Cytochrome c oxidase-assembly factor COX23, mitochondrial (COX23), Saccharomyces cerevisiae

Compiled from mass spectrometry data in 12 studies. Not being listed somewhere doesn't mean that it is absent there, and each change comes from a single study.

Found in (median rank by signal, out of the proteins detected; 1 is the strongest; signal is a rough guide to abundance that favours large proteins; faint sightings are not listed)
* colonies: #1300 of 2500 (1 study)
* cultured cells: #2300 of 3600 (8 studies, middle half 1900 to 2300)

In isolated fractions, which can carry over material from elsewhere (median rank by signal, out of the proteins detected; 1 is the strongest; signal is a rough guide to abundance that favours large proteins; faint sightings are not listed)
* cultured cells, mitochondria: #860 of 4100 (1 study)

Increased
* desiccated and rehydrated soluble fraction vs total lysate — clarified lysate of Saccharomyces cerevisiae BY4742 cells from log-phase culture — 2.2x (n=3)

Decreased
* tunicamycin (4 h) vs untreated — wild-type Saccharomyces cerevisiae cells grown in SCD medium — 1.7x (n=4)
* 2 h recovery vs YPE growth, wild type — Saccharomyces cerevisiae cells — 2.5x (n=3)